## HAO2 – 2-Hydroxyacid oxidase 2, Homo sapiens [Q9NYQ3]

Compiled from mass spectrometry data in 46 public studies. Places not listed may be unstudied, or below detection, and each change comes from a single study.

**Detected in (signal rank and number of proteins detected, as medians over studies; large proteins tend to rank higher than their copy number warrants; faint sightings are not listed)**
• kidney tubules — #630 of 5000 (1 study)
• metastatic pancreatic ductal adenocarcinoma tumor — #870 of 7000 (1 study)
• kidney cortex — #850 of 4600 (2 studies, 830 to 870)
• kidney tubulointerstitium — #1200 of 6800 (1 study)
• liver spheroids — #990 of 3700 (2 studies, 660 to 1300)
• hepatocytes — #990 of 3500 (7 studies, 770 to 1400)
• kidney — #910 of 3000 (9 studies, middle half 470 to 1200)
• liver — #1300 of 4800 (18 studies, middle half 1200 to 1600)
• tubulointerstitium — #770 of 1300 (1 study)
• hepatocyte spheroids — #1500 of 3200 (3 studies, 1000 to 1800)
• primary hepatocytes — #2900 of 5400 (2 studies, 2100 to 3800)
• melanoma — #4300 of 7300 (1 study)

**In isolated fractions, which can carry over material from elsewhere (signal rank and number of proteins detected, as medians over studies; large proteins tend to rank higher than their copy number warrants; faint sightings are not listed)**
• liver, low-speed pellet — #700 of 3600 (1 study)
• liver, microsomes — #940 of 3800 (1 study)

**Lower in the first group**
• adjacent non-tumour kidney tissue from patients with chromophobe renal cell carcinoma; chromophobe renal cell carcinoma tumour vs adjacent healthy kidney tissue: quantified only in healthy kidney (n=10)
• liver tissue from patients with hepatocellular carcinoma; hepatocellular carcinoma tumor vs adjacent non-tumor tissue: 6.7-fold (n=124)
• liver tissue of hepatocellular carcinoma patients; hepatocellular carcinoma tumor vs matched adjacent non-tumor tissue: 5.4-fold (n=8)
• formalin-fixed paraffin-embedded liver tissue from patients with hepatocellular carcinoma; lymphocyte-rich hepatocellular carcinoma vs adjacent normal tissue: 1.9-fold (n=13)
• immune cell-depleted cell pellets (tumor, hepatocyte and stromal cells) from liver tissue of patients with hepatocellular carcinoma; hepatocellular carcinoma tumor vs adjacent non-tumorous liver: 5.6-fold (n=29)
• RIPA-insoluble protein fraction of human liver tissue; severe alcohol-related hepatitis vs healthy liver: 7.6-fold (n=11)

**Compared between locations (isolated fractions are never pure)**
• Homo sapiens; hepatic stellate cells vs hepatocytes: quantified only in Hepatocytes (n=3)
• Homo sapiens; liver sinusoidal endothelial cells vs hepatocytes: quantified only in Hepatocytes (n=3)